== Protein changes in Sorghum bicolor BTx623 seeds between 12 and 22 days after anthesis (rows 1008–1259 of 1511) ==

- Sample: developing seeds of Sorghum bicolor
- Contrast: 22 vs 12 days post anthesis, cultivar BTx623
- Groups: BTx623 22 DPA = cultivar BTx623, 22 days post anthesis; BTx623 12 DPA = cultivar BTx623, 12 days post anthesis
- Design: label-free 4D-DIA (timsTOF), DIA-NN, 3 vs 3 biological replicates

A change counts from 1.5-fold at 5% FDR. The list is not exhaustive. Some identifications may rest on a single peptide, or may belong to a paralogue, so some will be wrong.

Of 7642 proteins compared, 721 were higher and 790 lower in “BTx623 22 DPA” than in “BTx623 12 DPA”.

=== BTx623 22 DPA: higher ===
- Arginine/serine-rich splicing factor RS2Z39 (RS2Z39) [C5YZ00] | 1.8-fold, q=0.0004
- Uncharacterized protein (SORBI_3006G107900) [C5Y9V9] | 1.8-fold, q=0.003
- FAD-binding PCMH-type domain-containing protein (SORBI_3002G107000) [A0A1B6QAE5] | 1.8-fold, q=0.009
- 40S ribosomal protein S24 (SORBI_3010G166100) [C5Z4K7] | 1.8-fold, q=0.005
- Amino acid selective channel protein (SORBI_3009G013400) [B3VTB6] | 1.8-fold, q=0.0005
- Alpha/beta hydrolase fold-3 domain-containing protein (SORBI_3010G083100) [A0A194YJ13] | 1.8-fold, q=0.0005
- Cupin type-1 domain-containing protein (SORBI_3001G143700) [C5WQC0] | 1.8-fold, q=0.002
- Uncharacterized protein (SORBI_3006G065600) [C5YFR4] | 1.8-fold, q=0.001
- 3-methyl-2-oxobutanoate hydroxymethyltransferase (SORBI_3003G011800) [C5XKA9] | 1.8-fold, q=0.003
- Nitroreductase domain-containing protein (SORBI_3003G376800) [A0A1W0W0R1] | 1.8-fold, q=0.004
- Uncharacterized protein (SORBI_3006G180600) [C5YE12] | 1.8-fold, q=0.001
- Fe2OG dioxygenase domain-containing protein (SORBI_3010G079700) [C5Z6E6] | 1.8-fold, q=0.004
- Actin-1 (SORBI_3003G367300) [C5XQM4] | 1.8-fold, q=0.01
- Caleosin (SORBI_3001G452100) [A0A1Z5SAN6] | 1.8-fold, q=0.005
- Thioredoxin domain-containing protein (SORBI_3003G017500) [C5XKG8] | 1.8-fold, q=0.02
- Ribosomal protein L35A (SORBI_3004G322200) [C5XU89] | 1.8-fold, q=0.003
- Ubiquinone biosynthesis O-methyltransferase, mitochondrial (COQ3) [C5Z4B7] | 1.8-fold, q=0.03
- Desiccation-related protein PCC13-62 (SORBI_3001G374600) [A0A1B6QN98] | 1.8-fold, q=0.001
- Pectinesterase inhibitor domain-containing protein (SORBI_3007G036600) [C5YN36] | 1.8-fold, q=0.0008
- Electron transfer flavoprotein-ubiquinone oxidoreductase (SORBI_3001G194900) [A0A1B6QJW4] | 1.8-fold, q=0.0003
- Flavin-containing monooxygenase (SORBI_3002G051300) [A0A1B6Q9B7] | 1.8-fold, q=0.04
- Uncharacterized protein (SORBI_3005G000800) [C5Y2M2] | 1.8-fold, q=0.04
- Homogentisate 1,2-dioxygenase (SORBI_3010G001600) [C5Z228] | 1.7-fold, q=0.0006
- Phospholipase/carboxylesterase/thioesterase domain-containing protein (SORBI_3003G048500) [A0A1B6Q1I8] | 1.7-fold, q=0.0005
- Galactokinase (SORBI_3001G026000) [C5WU13] | 1.7-fold, q=0.001
- Actin-related protein 2/3 complex subunit 3 (SORBI_3004G103600) [A0A1Z5RLY3] | 1.7-fold, q=0.04
- Cytochrome P450 (SORBI_3001G359400) [A0A1B6QN03] | 1.7-fold, q=0.02
- Bifunctional inhibitor/plant lipid transfer protein/seed storage helical domain-containing protein (SORBI_3002G028100) [C5X8V7] | 1.7-fold, q=0.002
- Uncharacterized protein (SORBI_3001G468000) [C5WTV3] | 1.7-fold, q=0.04
- RNA helicase (SORBI_3008G165900) [C5YRW1] | 1.7-fold, q=0.002
- Eukaryotic translation initiation factor 6 (EIF6) [C5YM65] | 1.7-fold, q=0.0007
- Bifunctional inhibitor/plant lipid transfer protein/seed storage helical domain-containing protein (SORBI_3002G028000) [C5X8V5] | 1.7-fold, q=0.02
- Late embryogenesis abundant protein LEA-2 subgroup domain-containing protein (SORBI_3008G043500) [C5YS71] | 1.7-fold, q=0.001
- Tyrosine specific protein phosphatases domain-containing protein (SORBI_3003G363500) [C5XQI5] | 1.7-fold, q=0.004
- PRISE-like Rossmann-fold domain-containing protein (SORBI_3001G330700) [C5WNI2] | 1.7-fold, q=0.0002
- Glutathione hydrolase (SORBI_3006G104300) [A0A1B6PLA9] | 1.7-fold, q=0.005
- GDSL esterase/lipase (SORBI_3010G270800) [C5Z1Z7] | 1.7-fold, q=0.01
- Peroxidase (SORBI_3003G151900) [C5XIX9] | 1.7-fold, q=0.01
- Cytochrome b5 heme-binding domain-containing protein (SORBI_3004G299850) [A0A1Z5RQ00] | 1.7-fold, q=0.003
- Alpha-mannosidase (SORBI_3001G268700) [C5WP48] | 1.7-fold, q=0.002
- Mitochondrial proton/calcium exchanger protein (SORBI_3009G158100) [C5YYU3] | 1.7-fold, q=0.002
- methylcrotonoyl-CoA carboxylase (SORBI_3007G130600) [C5YL06] | 1.7-fold, q=0.002
- Caleosin (SORBI_3001G452200) [C5WSN8] | 1.7-fold, q=0.01
- NADP-dependent oxidoreductase domain-containing protein (SORBI_3010G019900) [C5Z396] | 1.7-fold, q=0.006
- N-carbamoylputrescine amidase (SORBI_3004G166500) [C5XTG0] | 1.7-fold, q=0.0002
- RRM domain-containing protein (SORBI_3002G380500) [A0A1B6QFQ0] | 1.7-fold, q=0.02
- Alpha/beta hydrolase fold-3 domain-containing protein (SORBI_3002G164400) [C5X915] | 1.7-fold, q=0.01
- Isovaleryl-CoA dehydrogenase, mitochondrial (SORBI_3009G027000) [C5YZ44] | 1.7-fold, q=0.0003
- Uncharacterized protein (SORBI_3006G114800) [C5YAB0] | 1.7-fold, q=0.0003
- Uncharacterized protein (SORBI_3004G325900) [C5XUC4] | 1.7-fold, q=0.002
- EF-hand domain-containing protein (SORBI_3005G028700) [C5Y461] | 1.7-fold, q=0.0002
- Polyamine transporter PUT1 (SORBI_3007G053100) [C5YHF7] | 1.7-fold, q=0.03
- Uncharacterized protein (SORBI_3002G248900) [C5X4G5] | 1.7-fold, q=0.005
- Dirigent protein (SORBI_3009G021300) [C5YYZ3] | 1.7-fold, q=0.003
- PABS domain-containing protein (SORBI_3004G113100) [C5XZ59] | 1.7-fold, q=0.02
- Protein RER1 (SORBI_3010G257600) [C5Z9C2] | 1.7-fold, q=0.05
- PRA1 family protein (SORBI_3009G160200) [A0A1B6P942] | 1.7-fold, q=0.02
- PUM-HD domain-containing protein (SORBI_3009G010300) [C5YYF9] | 1.7-fold, q=0.03
- Acyl carrier protein (SORBI_3001G175600) [C5WTA8] | 1.7-fold, q=0.0007
- DUF538 family protein (SORBI_3009G111600) [C5YWU4] | 1.7-fold, q=0.0008
- Putative photoreceptor-interacting protein (S250_18C08.32) [Q8W0R6] | 1.7-fold, q=0.0009
- Non-haem dioxygenase N-terminal domain-containing protein (SORBI_3003G138200) [A0A1W0VX97] | 1.7-fold, q=0.003
- Clp R domain-containing protein (SORBI_3001G333500) [C5WWH8] | 1.7-fold, q=0.001
- Uncharacterized protein (SORBI_3009G163900) [C5YZA1] | 1.7-fold, q=0.0004
- Phosphoinositide phospholipase C (SORBI_3002G430500) [C5X6G9] | 1.7-fold, q=0.01
- Arp2/3 complex 34 kDa subunit (SORBI_3001G289700) [A0A1B6QLS4] | 1.7-fold, q=0.03
- MD-2-related lipid-recognition domain-containing protein (SORBI_3002G039000) [C5X9N2] | 1.7-fold, q=0.003
- glutathione transferase (SORBI_3001G319500) [C5WUK1] | 1.7-fold, q=0.002
- glucan endo-1,3-beta-D-glucosidase (SB32H17.8) [Q8W0R0] | 1.7-fold, q=0.02
- alpha,alpha-trehalose-phosphate synthase (UDP-forming) (SORBI_3002G194700) [A0A1B6QCD3] | 1.7-fold, q=0.001
- shikimate dehydrogenase (NADP(+)) (SORBI_3008G116100) [A0A1B6PDJ7] | 1.7-fold, q=0.01
- 5'-nucleotidase (SORBI_3001G073500) [A0A1Z5S4S4] | 1.7-fold, q=0.004
- PABS domain-containing protein (SORBI_3004G016000) [C5XSE8] | 1.7-fold, q=0.002
- Urease (SORBI_3002G009300) [C5X799] | 1.7-fold, q=0.01
- Fructose-bisphosphate aldolase (SORBI_3004G146000) [C5XRQ7] | 1.7-fold, q=0.002
- 2-isopropylmalate synthase (SORBI_3008G012400) [C5YQI8] | 1.6-fold, q=0.01
- Actin-1 (SORBI_3009G153000) [C5YYR1] | 1.6-fold, q=0.002
- NAD-dependent epimerase/dehydratase domain-containing protein (SORBI_3001G479200) [A0A1Z5SB15] | 1.6-fold, q=0.003
- GPI-anchor transamidase (SORBI_3004G084500) [A0A1Z5RLF9] | 1.6-fold, q=0.03
- plant cystathionine gamma-synthase (SORBI_3001G357300) [A0A1Z5S9N0] | 1.6-fold, q=0.004
- aldehyde dehydrogenase (NAD(+)) (SORBI_3002G215700) [C5XDP9] | 1.6-fold, q=0.0006
- Late embryogenesis abundant protein LEA-2 subgroup domain-containing protein (SORBI_3006G274300) [A0A1Z5RGP3] | 1.6-fold, q=0.002
- Uncharacterized protein (SORBI_3001G011300) [C5WSV7] | 1.6-fold, q=0.001
- Activator of Hsp90 ATPase AHSA1-like N-terminal domain-containing protein (SORBI_3007G152000) [C5YM61] | 1.6-fold, q=0.0008
- 3-hydroxybutyryl-CoA dehydrogenase (SORBI_3003G324000) [C5XME6] | 1.6-fold, q=0.002
- BRISC and BRCA1-A complex member 1 (SORBI_3010G039800) [C5Z4A2] | 1.6-fold, q=0.01
- cyanoalanine nitrilase (nit) [C5XY71] | 1.6-fold, q=0.007
- EF-hand domain-containing protein (SORBI_3001G435800) [A0A1B6QPB8] | 1.6-fold, q=0.001
- Uncharacterized protein (SORBI_3006G167500) [A0A1Z5RF52] | 1.6-fold, q=0.008
- RNase III domain-containing protein (SORBI_3001G007300) [A0A1B6QGP0] | 1.6-fold, q=0.001
- Caffeoyl-CoA O-methyltransferase (SORBI_3007G218800) [C5YJA2] | 1.6-fold, q=0.01
- BAH-PHD domain-containing protein (SORBI_3002G058300) [C5XB76] | 1.6-fold, q=0.003
- RRM domain-containing protein (SORBI_3001G186100) [A0A1Z5S6A0] | 1.6-fold, q=0.002
- GrpE protein homolog (SORBI_3002G157100) [C5X8B2] | 1.6-fold, q=0.01
- Uncharacterized protein (SORBI_3009G010150) [A0A1Z5R1B3] | 1.6-fold, q=0.05
- Acyl-coenzyme A oxidase (SORBI_3005G181000) [A0A1Z5RJ99] | 1.6-fold, q=0.001
- ARM repeat superfamily protein (SORBI_3009G227700) [C5YVF7] | 1.6-fold, q=0.0003
- Cyclic phosphodiesterase (SORBI_3009G199800) [C5Z196] | 1.6-fold, q=0.008
- Uncharacterized protein (SORBI_3003G150100) [A0A1B6Q3A9] | 1.6-fold, q=0.03
- Protein TIC 21, chloroplastic (SORBI_3004G070800) [C5XX06] | 1.6-fold, q=0.003
- Glycosyltransferase (SORBI_3003G328300) [A0A1B6Q6M8] | 1.6-fold, q=0.005
- RanBP2-type domain-containing protein (SORBI_3004G086000) [A0A194YNI9] | 1.6-fold, q=0.03
- Glycosyltransferase (SORBI_3001G129900) [C5WNY7] | 1.6-fold, q=0.006
- Peroxidase (SORBI_3005G011300) [C5Y360] | 1.6-fold, q=0.008
- Defensin-like protein (SORBI_3006G270000) [C5YAL5] | 1.6-fold, q=0.02
- Tubulin--tyrosine ligase-like protein 12 SET-like domain-containing protein (SORBI_3001G483800) [C5WVS3] | 1.6-fold, q=0.0007
- Uncharacterized protein (SORBI_3001G052300) [A0A1Z5S4H1] | 1.6-fold, q=0.002
- Cytochrome P450 (SORBI_3002G273600) [C5X663] | 1.6-fold, q=0.01
- R3H domain-containing protein (SORBI_3006G277300) [C5YB21] | 1.6-fold, q=0.002
- CBS domain-containing protein (SORBI_3006G013800) [C5YC43] | 1.6-fold, q=0.005
- Serine carboxypeptidase-like 19 (SORBI_3001G280000) [C5WQK1] | 1.6-fold, q=0.004
- Mitochondrial fission 1 protein (SORBI_3001G367800) [A0A1Z5S9S9] | 1.6-fold, q=0.0007
- AB hydrolase-1 domain-containing protein (SORBI_3001G484100) [A0A1Z5SB44] | 1.6-fold, q=0.006
- DUF3700 domain-containing protein (SORBI_3001G057600) [C5WX77] | 1.6-fold, q=0.03
- EF-hand domain-containing protein (SORBI_3010G104900) [A0A194YJD5] | 1.6-fold, q=0.001
- Tubulin alpha chain (SORBI_3001G453700) [C5WSQ3] | 1.6-fold, q=0.006
- methylmalonate-semialdehyde dehydrogenase (CoA acylating) (SORBI_3002G062500) [C5XBV0] | 1.6-fold, q=0.0006
- Aldehyde oxidase (SORBI_3002G043500) [C5XAA2] | 1.6-fold, q=0.003
- YTH domain-containing family protein (SORBI_3001G498200) [A0A1B6QQE2] | 1.6-fold, q=0.006
- Thioredoxin domain-containing protein (SORBI_3006G157600) [C5YCL3] | 1.6-fold, q=0.004
- Glycoside hydrolase family 31 N-terminal domain-containing protein (SORBI_3002G117700) [A0A1B6QAM8] | 1.6-fold, q=0.001
- C3H1-type domain-containing protein (SORBI_3003G117800) [A0A1W0VWX6] | 1.6-fold, q=0.03
- Potassium transporter (SORBI_3002G411500) [C5X4X4] | 1.6-fold, q=0.02
- JmjC domain-containing protein (SORBI_3007G210801) [A0A1Z5RAY1] | 1.6-fold, q=0.05
- Mal d 1-associated protein (SORBI_3003G310700) [C5XLJ0] | 1.6-fold, q=0.008
- J domain-containing protein (SORBI_3003G002400) [C5XJI2] | 1.6-fold, q=0.002

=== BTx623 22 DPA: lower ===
- PsbP C-terminal domain-containing protein (SORBI_3007G212400) [A0A1Z5RB19] | 1.8-fold, q=0.002
- E2 ubiquitin-conjugating enzyme (SORBI_3009G086200) [C5YV69] | 1.8-fold, q=0.01
- Ribonucleoside-diphosphate reductase (SORBI_3010G054600) [C5Z4Z4] | 1.8-fold, q=0.0008
- RNA polymerase subunit H/Rpb5 C-terminal domain-containing protein (SORBI_3005G030600) [C5Y4H1] | 1.8-fold, q=0.0003
- Protein ECERIFERUM 26-like (SORBI_3006G211000) [C5YFN3] | 1.8-fold, q=0.0002
- Photosystem I reaction center subunit N, chloroplastic (SORBI_3008G063500) [A0A1B6PCC8] | 1.8-fold, q=0.0003
- DCD domain-containing protein (SORBI_3003G058100) [A0A1B6Q1L0] | 1.8-fold, q=0.02
- NTF2 domain-containing protein (SORBI_3001G335500) [C5WWJ3] | 1.8-fold, q=0.0003
- BURP domain-containing protein (SORBI_3003G287000) [C5XJ38] | 1.8-fold, q=0.006
- Uncharacterized protein (SORBI_3002G351600) [A0A1W0W700] | 1.8-fold, q=0.02
- NAB domain-containing protein (SORBI_3003G242900) [A0A1B6Q525] | 1.8-fold, q=0.0005
- Uncharacterized protein (SORBI_3002G299200) [C5X8G4] | 1.8-fold, q=0.0001
- Uncharacterized protein (SORBI_3006G134100) [C5YBG4] | 1.8-fold, q=0.01
- Esterase (SORBI_3009G078500) [A0A1B6P7E7] | 1.8-fold, q=0.0005
- Chalcone-flavonone isomerase family protein (SORBI_3001G035600) [C5WV22] | 1.8-fold, q=0.0003
- AAA+ ATPase domain-containing protein (SORBI_3010G223200) [A0A194YKU6] | 1.8-fold, q=0.0004
- Glutathione S-transferase (SORBI_3001G317400) [C5WUH5] | 1.8-fold, q=0.04
- Cytochrome P450 (SORBI_3002G090900) [C5X223] | 1.8-fold, q=0.02
- RING-type E3 ubiquitin transferase (SORBI_3010G000700) [C5Z218] | 1.8-fold, q=0.04
- PHD-type domain-containing protein (SORBI_3001G090800) [A0A1Z5S4W8] | 1.8-fold, q=0.04
- Bifunctional inhibitor/plant lipid transfer protein/seed storage helical domain-containing protein (SORBI_3002G070200) [C5XCL8] | 1.8-fold, q=0.0003
- Large ribosomal subunit protein uL18c (SORBI_3001G027600) [C5WU27] | 1.8-fold, q=0.01
- Phosphoglycerate kinase (SORBI_3009G183700) [C5Z0B5] | 1.8-fold, q=0.0002
- Porphobilinogen deaminase, chloroplastic (SORBI_3004G054500) [A0A1Z5RLI1] | 1.8-fold, q=0.0002
- Methyltransferase (SORBI_3001G281300) [C5WQL4] | 1.8-fold, q=0.008
- Proton pump-interactor 1 (SORBI_3002G250550) [A0A1W0W5N6] | 1.8-fold, q=0.0002
- Elongation factor Tu (SORBI_3004G202200) [C5XWJ8] | 1.8-fold, q=0.0002
- 1,3-beta-glucan synthase (SORBI_3003G252500) [A0A1B6Q586] | 1.8-fold, q=0.01
- EF-hand domain-containing protein (SORBI_3004G247500) [C5XZA4] | 1.8-fold, q=0.003
- Chlorophyll a-b binding protein, chloroplastic (SORBI_3001G177000) [C5WTC1] | 1.8-fold, q=0.001
- Small ribosomal subunit protein uS2c (rps2) [A1E9R7] | 1.8-fold, q=0.01
- DUF4005 domain-containing protein (SORBI_3006G254500) [C5Y9Y3] | 1.8-fold, q=0.0008
- Protein DETOXIFICATION (SORBI_3003G149300) [A0A1B6Q395] | 1.8-fold, q=0.006
- Small ribosomal subunit protein uS14c (rps14) [A1E9S2] | 1.8-fold, q=0.02
- Fructose-1,6-bisphosphatase, cytosolic (SORBI_3003G367500) [A0A1B6Q750] | 1.8-fold, q=0.004
- Lipoxygenase (SORBI_3001G125800) [C5WNU8] | 1.8-fold, q=0.0004
- Carboxypeptidase (SORBI_3006G044400) [C5YE82] | 1.8-fold, q=0.01
- HECT-type E3 ubiquitin transferase (SORBI_3002G147600) [A0A1B6QBC8] | 1.8-fold, q=0.006
- AAA+ ATPase domain-containing protein (SORBI_3003G252900) [A0A1W0VYX7] | 1.8-fold, q=0.006
- ATP-dependent Clp protease proteolytic subunit (SORBI_3001G281500) [C5WQL6] | 1.8-fold, q=0.03
- Hexosyltransferase (SORBI_3009G073400) [C5YUF0] | 1.8-fold, q=0.01
- (S)-2-hydroxy-acid oxidase (SORBI_3006G220500) [C5YG56] | 1.8-fold, q=0.005
- Photosystem I reaction center subunit psaK, chloroplastic (SORBI_3002G033900) [C5X9I8] | 1.8-fold, q=0.008
- GHMP kinase N-terminal domain-containing protein (SORBI_3004G037900) [C5XUJ9] | 1.8-fold, q=0.0006
- TOG domain-containing protein (SORBI_3007G191800) [A0A1B6PIV1] | 1.8-fold, q=0.001
- C3H1-type domain-containing protein (SORBI_3003G049000) [C5XND4] | 1.8-fold, q=0.004
- Ribonucleoside-diphosphate reductase (SORBI_3004G336100) [C5XV46] | 1.8-fold, q=0.004
- Endoglucanase (SORBI_3010G106100) [C5Z808] | 1.8-fold, q=0.01
- non-specific serine/threonine protein kinase (SORBI_3002G419000) [C5X5M8] | 1.8-fold, q=0.03
- Uncharacterized protein (SORBI_3007G039700) [C5YGT0] | 1.8-fold, q=0.005
- starch synthase (SORBI_3006G221000) [A0A1B6PN98] | 1.8-fold, q=0.002
- 60S acidic ribosomal protein P0 (SORBI_3009G229400) [C5YVH3] | 1.8-fold, q=0.0001
- DRBM domain-containing protein (SORBI_3002G263000) [A0A1B6QDL0] | 1.8-fold, q=0.009
- E2 ubiquitin-conjugating enzyme (SORBI_3003G089000) [C5XE30] | 1.8-fold, q=0.0004
- DNA polymerase alpha subunit B (SORBI_3010G103700) [A0A1W0VSD3] | 1.8-fold, q=0.02
- Uncharacterized protein (SORBI_3007G188500) [C5YHM2] | 1.8-fold, q=0.004
- EF-hand domain-containing protein (SORBI_3003G021500) [A0A1B6Q0X8] | 1.8-fold, q=0.03
- Protein THYLAKOID RHODANESE-LIKE, chloroplastic (SORBI_3004G114800) [C5XZG6] | 1.8-fold, q=0.002
- L-dopachrome isomerase (SORBI_3010G249600) [C5Z8V5] | 1.7-fold, q=0.0004
- Elongation factor G, chloroplastic (SORBI_3006G161500) [C5YCZ2] | 1.7-fold, q=0.0007
- Thioredoxin domain-containing protein (SORBI_3002G300600) [C5X8I1] | 1.7-fold, q=0.002
- Ubiquinol oxidase (SORBI_3006G258700) [C5YA20] | 1.7-fold, q=0.003
- AAA+ ATPase domain-containing protein (SORBI_3010G272800) [A0A1W0VV84] | 1.7-fold, q=0.0007
- Uncharacterized protein (SORBI_3004G351400) [C5XWK7] | 1.7-fold, q=0.0004
- Uncharacterized protein (SORBI_3001G029600) [A0A1B6QH30] | 1.7-fold, q=0.01
- Subtilisin-like protease (SORBI_3001G529700) [C5X0Y6] | 1.7-fold, q=0.0005
- Uncharacterized protein (SORBI_3001G536700) [C5WMP0] | 1.7-fold, q=0.02
- Alpha/beta hydrolase fold-3 domain-containing protein (SORBI_3002G228500) [C5X2E1] | 1.7-fold, q=0.0007
- aldehyde oxygenase (deformylating) (SORBI_3002G207900) [C5XCZ6] | 1.7-fold, q=0.02
- RNA helicase (SORBI_3002G399200) [C5X431] | 1.7-fold, q=0.03
- Thioredoxin-like protein CITRX, chloroplastic (SORBI_3007G116100) [C5YKJ9] | 1.7-fold, q=0.003
- Uncharacterized protein (SORBI_3004G298900) [C5XS21] | 1.7-fold, q=0.003
- FAS1 domain-containing protein (SORBI_3009G232100) [C5YVJ7] | 1.7-fold, q=0.009
- COV1-like protein (SORBI_3009G151700) [C5YYP7] | 1.7-fold, q=0.03
- Large ribosomal subunit protein uL2cz/uL2cy (rpl2-A) [A1E9W6] | 1.7-fold, q=0.003
- Glycosyltransferase (SORBI_3001G030600) [C5WUX8] | 1.7-fold, q=0.003
- C3H1-type domain-containing protein (SORBI_3008G022200) [A0A1B6PAY5] | 1.7-fold, q=0.03
- COBRA-like protein (SORBI_3001G086200) [Q84KI4] | 1.7-fold, q=0.005
- Glutamyl-tRNA(Gln) amidotransferase subunit C, chloroplastic/mitochondrial (GATC) [C5WR30] | 1.7-fold, q=0.01
- Uncharacterized protein (SORBI_3009G114900) [C5YX46] | 1.7-fold, q=0.04
- Aconitate hydratase (SORBI_3006G000100) [C5YB69] | 1.7-fold, q=0.001
- SCP domain-containing protein (SORBI_3001G101900) [A0A1B6QI91] | 1.7-fold, q=0.002
- Core Histone H2A/H2B/H3 domain-containing protein (SORBI_3010G221400) [C5Z7N4] | 1.7-fold, q=0.004
- Uncharacterized protein (SORBI_3001G300400) [C5WSE5] | 1.7-fold, q=0.001
- RuBisCO large subunit-binding protein subunit alpha, chloroplastic (SORBI_3009G098100) [C5YW53] | 1.7-fold, q=0.002
- SKP1-like protein (SORBI_3002G280200) [C5X6W1] | 1.7-fold, q=0.0008
- Small ribosomal subunit protein uS10c (SORBI_3001G469933) [A0A1Z5SB71] | 1.7-fold, q=0.02
- Peptidyl-prolyl cis-trans isomerase (Cyp) [B3GQV9] | 1.7-fold, q=0.0009
- AB hydrolase-1 domain-containing protein (SORBI_3002G366300) [A0A1B6QFE8] | 1.7-fold, q=0.006
- transketolase (SORBI_3009G062800) [A0A1B6P733] | 1.7-fold, q=0.004
- NAD(P)-binding domain-containing protein (SORBI_3009G091800) [A0A1Z5R2W3] | 1.7-fold, q=0.002
- Ubiquitin carboxyl-terminal hydrolase (SORBI_3006G167400) [C5YDE1] | 1.7-fold, q=0.003
- Thioesterase domain-containing protein (SORBI_3001G131400) [A0A1Z5S5G9] | 1.7-fold, q=0.0005
- K Homology domain-containing protein (SORBI_3002G121900) [A0A1B6QAR6] | 1.7-fold, q=0.002
- Polygalacturonase (SORBI_3009G216300) [A0A1B6P9M7] | 1.7-fold, q=0.05
- BAH domain-containing protein (SORBI_3005G013200) [C5Y3G9] | 1.7-fold, q=0.02
- Formamidase (SORBI_3003G306700) [C5XKW7] | 1.7-fold, q=0.03
- beta-aspartyl-peptidase (SORBI_3001G174700) [A0A1Z5S670] | 1.7-fold, q=0.03
- Aspergillus nuclease S1 (SORBI_3006G244400) [C5Y9F6] | 1.7-fold, q=0.03
- Uncharacterized protein (SORBI_3009G091850) [A0A1Z5R1Q5] | 1.7-fold, q=0.006
- XS domain-containing protein (SORBI_3008G070700) [C5YTI3] | 1.7-fold, q=0.0003
- Autophagy-related protein 13 N-terminal domain-containing protein (SORBI_3005G046900) [C5Y565] | 1.7-fold, q=0.005
- J domain-containing protein (SORBI_3002G386600) [C5X379] | 1.7-fold, q=0.0004
- Pectin acetylesterase (SORBI_3001G305100) [A0A1B6QM07] | 1.7-fold, q=0.02
- Transcription factor VOZ1 (SORBI_3009G198100) [C5Z0Y9] | 1.7-fold, q=0.01
- Thaumatin-like protein (SORBI_3008G181600) [A0A1Z5R7K5] | 1.7-fold, q=0.001
- Peroxidase (SORBI_3010G232500) [C5Z864] | 1.7-fold, q=0.007
- Small ribosomal subunit protein uS15c (rps15-A) [A1E9X0] | 1.7-fold, q=0.002
- FAS1 domain-containing protein (SORBI_3007G214700) [C5YJ56] | 1.7-fold, q=0.0004
- hydroxymethylbilane synthase (SORBI_3004G054600) [A0A1Z5RL09] | 1.7-fold, q=0.0009
- Glutamine synthetase (SORBI_3006G249400) [A0A1B6PNS7] | 1.7-fold, q=0.004
- Photosystem II reaction center Psb28 protein (SORBI_3003G419900) [C5XHQ4] | 1.7-fold, q=0.02
- Glutamyl-tRNA(Gln) amidotransferase subunit B, chloroplastic/mitochondrial (GATB) [C5Y3V8] | 1.7-fold, q=0.01
- Uncharacterized protein (SORBI_3007G032500) [C5YN03] | 1.7-fold, q=0.02
- non-specific serine/threonine protein kinase (SORBI_3008G060000) [A0A1B6PBV9] | 1.7-fold, q=0.05
- DUF7734 domain-containing protein (SORBI_3001G115800) [A0A1B6QII6] | 1.7-fold, q=0.04
- phosphoglycolate phosphatase (SORBI_3006G130300) [A0A1Z5RE35] | 1.7-fold, q=0.03
- Alpha-L-arabinofuranosidase B arabinose-binding domain-containing protein (SORBI_3010G190700) [C5Z624] | 1.7-fold, q=0.0002
- H(+)-exporting diphosphatase (SORBI_3004G068300) [C5XWX8] | 1.7-fold, q=0.0005
- non-specific serine/threonine protein kinase (SORBI_3006G158200) [C5YCW1] | 1.7-fold, q=0.03
- Membrane-anchored ubiquitin-fold protein (SORBI_3010G090900) [C5Z710] | 1.7-fold, q=0.04
- Uncharacterized protein (SORBI_3002G139200) [C5X6M8] | 1.7-fold, q=0.006
- Legumain prodomain domain-containing protein (SORBI_3006G161300) [C5YCZ0] | 1.7-fold, q=0.0003
- TPM domain-containing protein (SORBI_3009G130700) [C5YXM9] | 1.7-fold, q=0.003
- Photosystem II 22 kDa protein, chloroplastic (SORBI_3003G370000) [C5XR87] | 1.7-fold, q=0.0008
- Phenylalanine ammonia-lyase (SORBI_3004G220300) [C5XXT8] | 1.7-fold, q=0.003